Title: Serine hydrolase activity-based probe enrichment from human non-small cell lung tumor tissue versus no-probe control

Fresh pieces of non-small cell lung tumor were incubated immediately after excision with a serine hydrolase-directed activity-based probe or with buffer alone. The probe reacts covalently with the active-site serine of enzymes that are catalytically active at that moment, and labelled proteins were captured on streptavidin via a clicked biotin linker. Proteins recovered more strongly with the probe than without it are candidate active serine hydrolases.

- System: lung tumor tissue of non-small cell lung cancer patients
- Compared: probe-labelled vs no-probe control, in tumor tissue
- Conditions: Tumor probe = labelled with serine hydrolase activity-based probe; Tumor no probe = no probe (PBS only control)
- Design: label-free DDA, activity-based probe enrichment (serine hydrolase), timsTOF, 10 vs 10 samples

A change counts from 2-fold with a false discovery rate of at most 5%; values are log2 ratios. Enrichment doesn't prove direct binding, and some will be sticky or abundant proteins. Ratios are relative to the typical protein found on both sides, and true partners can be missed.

Of 557 proteins tested, 43 were enriched.

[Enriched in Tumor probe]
- CES1 – Liver carboxylesterase 1 [P23141] | +3.5, q=0.02
- F2 – Prothrombin [P00734] | +3.4, q=0.02
- APOA1 – Apolipoprotein A-I [P02647] | +3.2, q=0.0001
- TUBA1A/TUBA3D/TUBA3C/… – Tubulin alpha-1A chain [Q71U36] | +2.8, q=0.01
- RAB2A/RAB2B – Ras-related protein Rab-2A [P61019] | +2.6, q=0.02
- AKR1C1 – Aldo-keto reductase family 1 member C1 [Q04828] | +2.5, q=0.006
- TARS1 – Threonine--tRNA ligase 1, cytoplasmic [P26639] | +2.4, q=0.02
- APOE – Apolipoprotein E [P02649] | +2.3, q=0.006
- CKAP4 – Cytoskeleton-associated protein 4 [Q07065] | +2.3, q=0.02
- ILF3 – Interleukin enhancer-binding factor 3 [Q12906] | +2.0, q=0.02
- ATP1A1 – Sodium/potassium-transporting ATPase subunit alpha-1 [P05023] | +2.0, q=0.03
- ESD – S-formylglutathione hydrolase [P10768] | +1.9, q=0.03
- ACTN1 – Alpha-actinin-1 [P12814] | +1.7, q=0.02
- MYH9 – Myosin-9 [P35579] | +1.7, q=0.006
- EPRS1 – Bifunctional glutamate/proline--tRNA ligase [P07814] | +1.5, q=0.02
- SEPTIN2 – Septin-2 [Q15019] | +1.4, q=0.006
- VTN – Vitronectin [P04004] | +1.4, q=0.04
- ANXA6 – Annexin A6 [P08133] | +1.4, q=0.006
- PPIB – Peptidyl-prolyl cis-trans isomerase B [P23284] | +1.3, q=0.006
- WARS1 – Tryptophan--tRNA ligase, cytoplasmic [P23381] | +1.3, q=0.02
- GDI2 – Rab GDP dissociation inhibitor beta [P50395] | +1.3, q=0.005
- TCP1 – T-complex protein 1 subunit alpha [P17987] | +1.2, q=0.03
- ALDH1A1 – Aldehyde dehydrogenase 1A1 [P00352] | +1.2, q=0.04
- ACTN4 – Alpha-actinin-4 [O43707] | +1.2, q=0.007
- SEPTIN9 – Septin-9 [Q9UHD8] | +1.2, q=0.04
- APCS – Serum amyloid P-component [P02743] | +1.1, q=0.03
- ATP6V1A – V-type proton ATPase catalytic subunit A [P38606] | +1.1, q=0.03
- GPI – Glucose-6-phosphate isomerase [P06744] | +1.1, q=0.01

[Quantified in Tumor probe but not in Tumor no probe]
- SLC25A3 – Solute carrier family 25 member 3 [Q00325] | 8/10 replicates
- SNX3 – Sorting nexin-3 [O60493] | 8/10 replicates
- ORM1 – Alpha-1-acid glycoprotein 1 [P02763] | 8/10 replicates
- ABHD10 – Palmitoyl-protein thioesterase ABHD10, mitochondrial [Q9NUJ1] | 9/10 replicates
- AFM – Afamin [P43652] | 10/10 replicates
- APOA2 – Apolipoprotein A-II [P02652] | 10/10 replicates
- PSMB10 – Proteasome subunit beta type-10 [P40306] | 9/10 replicates
- DPP7 – Dipeptidyl peptidase 2 [Q9UHL4] | 10/10 replicates
- PREP – Prolyl endopeptidase [P48147] | 10/10 replicates
- LAMP1 – Lysosome-associated membrane glycoprotein 1 [P11279] | 8/10 replicates
- SSR4 – Translocon-associated protein subunit delta [P51571] | 9/10 replicates
- PSMB2 – Proteasome subunit beta type-2 [P49721] | 9/10 replicates
- ORM2 – Alpha-1-acid glycoprotein 2 [P19652] | 8/10 replicates
- PSMD11 – 26S proteasome non-ATPase regulatory subunit 11 [O00231] | 8/10 replicates
- PPME1 – Protein phosphatase methylesterase 1 [Q9Y570] | 8/10 replicates

Serine hydrolases among the enriched proteins include CES1, the serine protease prothrombin, ESD, dipeptidyl peptidase 2, prolyl endopeptidase and ABHD10. Plasma proteins such as prothrombin, apolipoproteins, vitronectin, afamin and alpha-1-acid glycoproteins point to blood within the tumor tissue. Cytoskeletal proteins, tRNA ligases and other non-hydrolases in the list are probably nonspecific binders rather than probe targets.